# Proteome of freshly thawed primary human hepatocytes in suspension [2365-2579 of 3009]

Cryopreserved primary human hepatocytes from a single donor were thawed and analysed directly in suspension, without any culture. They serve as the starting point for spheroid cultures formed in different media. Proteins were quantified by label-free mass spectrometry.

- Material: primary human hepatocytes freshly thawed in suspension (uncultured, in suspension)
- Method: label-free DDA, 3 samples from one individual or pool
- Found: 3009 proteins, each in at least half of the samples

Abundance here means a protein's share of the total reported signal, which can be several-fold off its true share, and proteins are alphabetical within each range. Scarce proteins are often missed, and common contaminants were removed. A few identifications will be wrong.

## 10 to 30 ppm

| Gene | Accession | Protein name |
| --- | --- | --- |
| ABCB8 | Q9NUT2 | Mitochondrial potassium channel ATP-binding subunit |
| ABLIM3 | O94929 | Actin-binding LIM protein 3 |
| ABRAXAS2 | Q15018 | BRISC complex subunit Abraxas 2 |
| ACBD3 | Q9H3P7 | Golgi resident protein GCP60 |
| ACIN1 | Q9UKV3 | Apoptotic chromatin condensation inducer in the nucleus |
| ACOT8 | O14734 | Acyl-coenzyme A thioesterase 8 |
| ADRM1 | Q16186 | Proteasomal ubiquitin receptor ADRM1 |
| AGA | P20933 | N(4)-(beta-N-acetylglucosaminyl)-L-asparaginase |
| AGFG1 | P52594 | Arf-GAP domain and FG repeat-containing protein 1 |
| AGFG2 | O95081 | Arf-GAP domain and FG repeat-containing protein 2 |
| AIP | O00170 | AH receptor-interacting protein |
| AKT1S1 | Q96B36 | Proline-rich AKT1 substrate 1 |
| ALG6 | Q9Y672 | Dolichyl pyrophosphate Man9GlcNAc2 alpha-1,3-glucosyltransferase |
| ANO10 | Q9NW15 | Anoctamin-10 |
| ARFGEF2 | Q9Y6D5 | Brefeldin A-inhibited guanine nucleotide-exchange protein 2 |
| ARMC10 | Q8N2F6 | Armadillo repeat-containing protein 10 |
| ASPSCR1 | Q9BZE9 | Tether containing UBX domain for GLUT4 |
| ATG3 | Q9NT62 | Ubiquitin-like-conjugating enzyme ATG3 |
| ATP13A1 | Q9HD20 | Endoplasmic reticulum transmembrane helix translocase |
| ATXN10 | Q9UBB4 | Ataxin-10 |
| BAX | Q07812 | Apoptosis regulator BAX |
| BCLAF1 | Q9NYF8 | Bcl-2-associated transcription factor 1 |
| BET1 | O15155 | BET1 homolog |
| BZW2 | Q9Y6E2 | eIF5-mimic protein 1 |
| C6 | P13671 | Complement component C6 |
| CA14 | Q9ULX7 | Carbonic anhydrase 14 |
| CAB39 | Q9Y376 | Calcium-binding protein 39 |
| CARS2 | Q9HA77 | Probable cysteine--tRNA ligase, mitochondrial |
| CCDC22 | O60826 | Coiled-coil domain-containing protein 22 |
| CD14 | P08571 | Monocyte differentiation antigen CD14 |
| CD99 | P14209 | CD99 antigen |
| CDK5 | Q00535 | Cyclin-dependent kinase 5 |
| CERS4 | Q9HA82 | Ceramide synthase 4 |
| CHMP5 | Q9NZZ3 | Charged multivesicular body protein 5 |
| CHORDC1 | Q9UHD1 | Cysteine and histidine-rich domain-containing protein 1 |
| CIAO2A | Q9H5X1 | Cytosolic iron-sulfur assembly component 2A |
| COL1A1 | P02452 | Collagen alpha-1(I) chain |
| COL6A1 | P12109 | Collagen alpha-1(VI) chain |
| COPG2 | Q9UBF2 | Coatomer subunit gamma-2 |
| COPS5 | Q92905 | COP9 signalosome complex subunit 5 |
| COX15 | Q7KZN9 | Heme A synthase COX15 |
| CSNK2A2 | P19784 | Casein kinase II subunit alpha' |
| CTPS1 | P17812 | CTP synthase 1 |
| CUL1 | Q13616 | Cullin-1 |
| CUL4B | Q13620 | Cullin-4B |
| CUL5 | Q93034 | Cullin-5 |
| CUTC | Q9NTM9 | Copper homeostasis protein cutC homolog |
| DEK | P35659 | Protein DEK |
| DFFA | O00273 | DNA fragmentation factor subunit alpha |
| DHFR | P00374 | Dihydrofolate reductase |
| DHODH | Q02127 | Dihydroorotate dehydrogenase (quinone), mitochondrial |
| DHRS7B | Q6IAN0 | Dehydrogenase/reductase SDR family member 7B |
| DNAJC1 | Q96KC8 | DnaJ homolog subfamily C member 1 |
| DPP9 | Q86TI2 | Dipeptidyl peptidase 9 |
| DYNC1LI1 | Q9Y6G9 | Cytoplasmic dynein 1 light intermediate chain 1 |
| DYNLRB1 | Q9NP97 | Dynein light chain roadblock-type 1 |
| EIF2B1 | Q14232 | Translation initiation factor eIF2B subunit alpha |
| ELMOD2 | Q8IZ81 | ELMO domain-containing protein 2 |
| ELP3 | Q9H9T3 | Elongator complex protein 3 |
| EPB41L2 | O43491 | Band 4.1-like protein 2 |
| EPPK1 | P58107 | Epiplakin |
| ERG28 | Q9UKR5 | Ergosterol biosynthetic protein 28 homolog |
| ETFRF1 | Q6IPR1 | Electron transfer flavoprotein regulatory factor 1 |
| ETNPPL | Q8TBG4 | Ethanolamine-phosphate phospho-lyase |
| FAM210B | Q96KR6 | Protein FAM210B, mitochondrial |
| FGD4 | Q96M96 | FYVE, RhoGEF and PH domain-containing protein 4 |
| FGL1 | Q08830 | Fibrinogen-like protein 1 |
| GALNS | P34059 | N-acetylgalactosamine-6-sulfatase |
| GBF1 | Q92538 | Golgi-specific brefeldin A-resistance guanine nucleotide exchange factor 1 |
| GCK | P35557 | Hexokinase-4 |
| GCKR | Q14397 | Glucokinase regulatory protein |
| GDI1 | P31150 | Rab GDP dissociation inhibitor alpha |
| GHDC | Q8N2G8 | GH3 domain-containing protein |
| GLG1 | Q92896 | Golgi apparatus protein 1 |
| GLUD2 | P49448 | Glutamate dehydrogenase 2, mitochondrial |
| GMPS | P49915 | GMP synthase [glutamine-hydrolyzing] |
| GOLGA2 | Q08379 | Golgin subfamily A member 2 |
| GOLIM4 | O00461 | Golgi integral membrane protein 4 |
| GRB2 | P62993 | Growth factor receptor-bound protein 2 |
| GRSF1 | Q12849 | G-rich sequence factor 1 |
| H1-10 | Q92522 | Histone H1.10 |
| HCFC1 | P51610 | Host cell factor 1 |
| HECTD3 | Q5T447 | E3 ubiquitin-protein ligase HECTD3 |
| HEXIM1 | O94992 | Protein HEXIM1 |
| HGS | O14964 | Hepatocyte growth factor-regulated tyrosine kinase substrate |
| HMOX1 | P09601 | Heme oxygenase 1 |
| HSCB | Q8IWL3 | Iron-sulfur cluster co-chaperone protein HscB |
| HYI | Q5T013 | Putative hydroxypyruvate isomerase |
| IDH3B | O43837 | Isocitrate dehydrogenase [NAD] subunit beta, mitochondrial |
| IGLL5/IGLC3/IGLC2/… | B9A064 | Immunoglobulin lambda-like polypeptide 5 |
| IST1 | P53990 | IST1 homolog |
| ITPA | Q9BY32 | Inosine triphosphate pyrophosphatase |
| KIF5B | P33176 | Kinesin-1 heavy chain |
| KLC4 | Q9NSK0 | Kinesin light chain 4 |
| LCLAT1 | Q6UWP7 | Lysocardiolipin acyltransferase 1 |
| LGALS8 | O00214 | Galectin-8 |
| LMAN2L | Q9H0V9 | VIP36-like protein |
| LRRC40 | Q9H9A6 | Leucine-rich repeat-containing protein 40 |
| LSM6 | P62312 | U6 snRNA-associated Sm-like protein LSm6 |
| LTF | P02788 | Lactotransferrin |
| LZIC | Q8WZA0 | Protein LZIC |
| MAN2B1 | O00754 | Lysosomal alpha-mannosidase |
| MAP2K4 | P45985 | Dual specificity mitogen-activated protein kinase kinase 4 |
| MAPK14 | Q16539 | Mitogen-activated protein kinase 14 |
| MIPEP | Q99797 | Mitochondrial intermediate peptidase |
| MMS19 | Q96T76 | MMS19 nucleotide excision repair protein homolog |
| MON2 | Q7Z3U7 | Protein MON2 homolog |
| MRM3 | Q9HC36 | rRNA methyltransferase 3, mitochondrial |
| MRPL3 | P09001 | Large ribosomal subunit protein uL3m |
| MRPL38 | Q96DV4 | Large ribosomal subunit protein mL38 |
| MRPL39 | Q9NYK5 | Large ribosomal subunit protein mL39 |
| MRPL50 | Q8N5N7 | Large ribosomal subunit protein mL50 |
| MRPL9 | Q9BYD2 | Large ribosomal subunit protein bL9m |
| MRPS14 | O60783 | Small ribosomal subunit protein uS14m |
| MRPS23 | Q9Y3D9 | Small ribosomal subunit protein mS23 |
| MRPS24 | Q96EL2 | Small ribosomal subunit protein uS3m |
| MRPS25 | P82663 | Small ribosomal subunit protein mS25 |
| MRPS30 | Q9NP92 | Large ribosomal subunit protein mL65 |
| MRPS31 | Q92665 | Small ribosomal subunit protein mS31 |
| MRPS6 | P82932 | Small ribosomal subunit protein bS6m |
| MTOR | P42345 | Serine/threonine-protein kinase mTOR |
| MYO6 | Q9UM54 | Unconventional myosin-VI |
| NAA10 | P41227 | N-alpha-acetyltransferase 10 |
| NCSTN | Q92542 | Nicastrin |
| NOL3 | O60936 | Nucleolar protein 3 |
| NPEPL1 | Q8NDH3 | Probable aminopeptidase NPEPL1 |
| NRDC | O43847 | Nardilysin |
| NT5E | P21589 | 5'-nucleotidase |
| NUBP1 | P53384 | Cytosolic Fe-S cluster assembly factor NUBP1 |
| NUDT8 | Q8WV74 | Mitochondrial coenzyme A diphosphatase NUDT8 |
| NUP210 | Q8TEM1 | Nuclear pore membrane glycoprotein 210 |
| NUP93 | Q8N1F7 | Nuclear pore complex protein Nup93 |
| NUP98 | P52948 | Nuclear pore complex protein Nup98-Nup96 |
| OGA | O60502 | Protein O-GlcNAcase |
| OPTN | Q96CV9 | Optineurin |
| OS9 | Q13438 | Protein OS-9 |
| P3H1 | Q32P28 | Prolyl 3-hydroxylase 1 |
| PAIP1 | Q9H074 | Polyadenylate-binding protein-interacting protein 1 |
| PAM16 | Q9Y3D7 | Mitochondrial import inner membrane translocase subunit TIM16 |
| PBXIP1 | Q96AQ6 | Pre-B-cell leukemia transcription factor-interacting protein 1 |
| PCNP | Q8WW12 | PEST proteolytic signal-containing nuclear protein |
| PDSS2 | Q86YH6 | All trans-polyprenyl-diphosphate synthase PDSS2 |
| PEX5 | P50542 | Peroxisomal targeting signal 1 receptor |
| PFDN1 | O60925 | Prefoldin subunit 1 |
| PGP | A6NDG6 | Glycerol-3-phosphate phosphatase |
| PHF5A | Q7RTV0 | PHD finger-like domain-containing protein 5A |
| PI4KA | P42356 | Phosphatidylinositol 4-kinase alpha |
| PKM | P14618 | Pyruvate kinase PKM |
| PNN | Q9H307 | Pinin |
| PPM1F | P49593 | Protein phosphatase 1F |
| PPP6R3 | Q5H9R7 | Serine/threonine-protein phosphatase 6 regulatory subunit 3 |
| PRMT1 | Q99873 | Protein arginine N-methyltransferase 1 |
| PRORP | O15091 | Mitochondrial ribonuclease P catalytic subunit |
| PRPF3 | O43395 | U4/U6 small nuclear ribonucleoprotein Prp3 |
| PRTN3 | P24158 | Myeloblastin |
| RAB27A | P51159 | Ras-related protein Rab-27A |
| RAB32 | Q13637 | Ras-related protein Rab-32 |
| RAB9A | P51151 | Ras-related protein Rab-9A |
| RABGGTA | Q92696 | Geranylgeranyl transferase type-2 subunit alpha |
| RBM47 | A0AV96 | RNA-binding protein 47 |
| RECQL | P46063 | ATP-dependent DNA helicase Q1 |
| RFTN1 | Q14699 | Raftlin |
| RHOT1 | Q8IXI2 | Mitochondrial Rho GTPase 1 |
| RILP | Q96NA2 | Rab-interacting lysosomal protein |
| RNASET2 | O00584 | Ribonuclease T2 |
| RNF213 | Q63HN8 | E3 ubiquitin-protein ligase RNF213 |
| ROCK1 | Q13464 | Rho-associated protein kinase 1 |
| RPS6KA3 | P51812 | Ribosomal protein S6 kinase alpha-3 |
| RRAGC | Q9HB90 | Ras-related GTP-binding protein C |
| S100A16 | Q96FQ6 | Protein S100-A16 |
| SAE1 | Q9UBE0 | SUMO-activating enzyme subunit 1 |
| SDR39U1 | Q9NRG7 | Epimerase family protein SDR39U1 |
| SEC16B | Q96JE7 | Protein transport protein Sec16B |
| SFXN4 | Q6P4A7 | Sideroflexin-4 |
| SLC30A1 | Q9Y6M5 | Proton-coupled zinc antiporter SLC30A1 |
| SLC38A4 | Q969I6 | Sodium-coupled neutral amino acid transporter 4 |
| SMIM20 | Q8N5G0 | Small integral membrane protein 20 |
| SNX12 | Q9UMY4 | Sorting nexin-12 |
| SP100 | P23497 | Nuclear autoantigen Sp-100 |
| SPAG9 | O60271 | C-Jun-amino-terminal kinase-interacting protein 4 |
| SPG7 | Q9UQ90 | Mitochondrial inner membrane m-AAA protease component paraplegin |
| SPNS1 | Q9H2V7 | Protein spinster homolog 1 |
| SRD5A1 | P18405 | 3-oxo-5-alpha-steroid 4-dehydrogenase 1 |
| SSRP1 | Q08945 | FACT complex subunit SSRP1 |
| STAT2 | P52630 | Signal transducer and activator of transcription 2 |
| STAT6 | P42226 | Signal transducer and activator of transcription 6 |
| TARS2 | Q9BW92 | Threonine--tRNA ligase, mitochondrial |
| TBC1D15 | Q8TC07 | TBC1 domain family member 15 |
| TBC1D17 | Q9HA65 | TBC1 domain family member 17 |
| TBC1D9B | Q66K14 | TBC1 domain family member 9B |
| TBK1 | Q9UHD2 | Serine/threonine-protein kinase TBK1 |
| TCERG1 | O14776 | Transcription elongation regulator 1 |
| TIMM10 | P62072 | Mitochondrial import inner membrane translocase subunit Tim10 |
| TIMMDC1 | Q9NPL8 | Complex I assembly factor TIMMDC1, mitochondrial |
| TMED1 | Q13445 | Transmembrane emp24 domain-containing protein 1 |
| TMEM14C | Q9P0S9 | Transmembrane protein 14C |
| TMEM30A | Q9NV96 | Cell cycle control protein 50A |
| TNPO3 | Q9Y5L0 | Transportin-3 |
| TOMM7 | Q9P0U1 | Mitochondrial import receptor subunit TOM7 homolog |
| TPRKB | Q9Y3C4 | EKC/KEOPS complex subunit TPRKB |
| TRAPPC3 | O43617 | Trafficking protein particle complex subunit 3 |
| TTPAL | Q9BTX7 | Alpha-tocopherol transfer protein-like |
| UBA2 | Q9UBT2 | SUMO-activating enzyme subunit 2 |
| UBE2G2 | P60604 | Ubiquitin-conjugating enzyme E2 G2 |
| UBXN1 | Q04323 | UBX domain-containing protein 1 |
| UQCC2 | Q9BRT2 | Ubiquinol-cytochrome c reductase complex assembly factor 2 |
| USP10 | Q14694 | Ubiquitin carboxyl-terminal hydrolase 10 |
| USP15 | Q9Y4E8 | Ubiquitin carboxyl-terminal hydrolase 15 |
| VARS2 | Q5ST30 | Valine--tRNA ligase, mitochondrial |
| VMP1 | Q96GC9 | Vacuole membrane protein 1 |
| VPS13A | Q96RL7 | Intermembrane lipid transfer protein VPS13A |
| VPS36 | Q86VN1 | Vacuolar protein-sorting-associated protein 36 |
| VPS51 | Q9UID3 | Vacuolar protein sorting-associated protein 51 homolog |
| YES1/SRC | P07947 | Tyrosine-protein kinase Yes |
| ZNF207 | O43670 | BUB3-interacting and GLEBS motif-containing protein ZNF207 |